== Alpha-mannosidase (LManII) in Drosophila melanogaster [Q8IPB7] ==

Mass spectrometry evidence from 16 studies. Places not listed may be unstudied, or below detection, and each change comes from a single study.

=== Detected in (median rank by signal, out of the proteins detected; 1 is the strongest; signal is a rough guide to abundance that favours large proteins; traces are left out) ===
* head — #480 of 5300 (3 studies, 420 to 1000)
* flight muscle — #330 of 2200 (1 study)
* testis — #530 of 5700 (1 study)
* midgut — #300 of 1400 (3 studies, 92 to 420)
* whole body — #620 of 4300 (2 studies, 450 to 790)
* larva — #1200 of 5100 (2 studies, 240 to 2200)
* prepupa — #1500 of 6900 (1 study)
* embryo — #950 of 1600 (1 study)

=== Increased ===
* indirect flight muscles of adult Drosophila melanogaster; salm knockdown vs wild type: 3.3x (n=2)

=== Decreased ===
* dissected guts of adult male Drosophila melanogaster; P. entomophila infection (6 h) vs uninfected: 2.4x (n=5)
* dissected guts of adult male Drosophila melanogaster; P. entomophila infection (16 h) vs uninfected: 3.6x (n=5)
* dissected guts of adult female Drosophila melanogaster; P. entomophila infection (16 h) vs uninfected: 10x (n=5)

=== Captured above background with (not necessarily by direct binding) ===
* immunoprecipitates from synaptosome preparations of adult Drosophila melanogaster heads; anti-BRP immunoprecipitation vs IgG control: 7.1x (n=4)
* biotinylated proteins pulled down from larval hemolymph of Drosophila melanogaster expressing a biotin ligase in the fat body; Golgi Mgat2-TurboID vs cytosolic V5-TurboID: quantified only in Golgi Mgat2-TurboID (n=3)
* biotinylated proteins pulled down from larval hemolymph of Drosophila melanogaster expressing a biotin ligase in the fat body; ER BirA*G3-ER vs lacZ control without TurboID: quantified only in ER BirA*G3 (n=3)